Title: Homo sapiens CYP27C1 (Cytochrome P450 27C1)

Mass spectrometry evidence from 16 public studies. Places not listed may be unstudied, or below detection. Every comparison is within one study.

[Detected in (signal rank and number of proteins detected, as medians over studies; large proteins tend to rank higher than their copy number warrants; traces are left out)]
iPSC-derived dopaminergic neurons  rank 3100 of 8800 (1 study)
MIA PaCa-2 cells  rank 3400 of 6500 (4 studies, 2900 to 4100)
N/TERT-1 keratinocytes  rank 3800 of 6900 (1 study)
organotypic epidermis  rank 4400 of 6700 (1 study)
D283 Med cells  rank 5500 of 9600 (1 study)

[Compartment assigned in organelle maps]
mitochondrion  NCI-H1975 cells, NCI-H2009 cells
mitochondrial membrane  NCI-H322 cells
nucleus (UniProt gives mitochondrion)  HEK293 cells

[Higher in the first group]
2 days after wounding vs 1 day after wounding, in full-thickness skin biopsies from leg wounds of healthy older adults: 1.5× (n=14)
7 days after wounding vs 1 day after wounding, in full-thickness skin biopsies from leg wounds of healthy older adults: 1.5× (n=14)
osteoblastic vs osteolytic prostate cancer bone metastasis, in decalcified lumbar vertebral cancellous bone from human cadavers: 3× (n=14)

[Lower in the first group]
MLN4924 (2 µM, 24 h) vs DMSO, in human HEK293T cells: 1.6× (n=3)
JWJ-01-306 (5 days) vs DMSO, in human pancreatic ductal adenocarcinoma cells: 1.7× (n=3)

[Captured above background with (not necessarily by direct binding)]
3xFLAG-AMBRA1 pull-down vs 3xFLAG alone, both with pevonedistat, in anti-FLAG pull-downs from human BT-12 atypical teratoid rhabdoid tumor cells: 3× (n=5)